LOX – Lysyl oxidase in Canis lupus

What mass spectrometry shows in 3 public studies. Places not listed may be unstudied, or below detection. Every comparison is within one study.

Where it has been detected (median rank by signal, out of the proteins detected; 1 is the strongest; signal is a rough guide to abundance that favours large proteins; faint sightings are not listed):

• bone: no. 29 of 110 (1 study)
• cerebrospinal fluid: no. 550 of 1000 (1 study)

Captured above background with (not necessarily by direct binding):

• claudin 1 pull-down vs GFP alone, in anti-GFP pull-downs from MDCK-C7 cells expressing tagged human claudins or GFP: quantified only in Claudin 1 (n=4)
• claudin 16 pull-down vs GFP alone, in anti-GFP pull-downs from MDCK-C7 cells expressing tagged human claudins or GFP: 2-fold (n=3)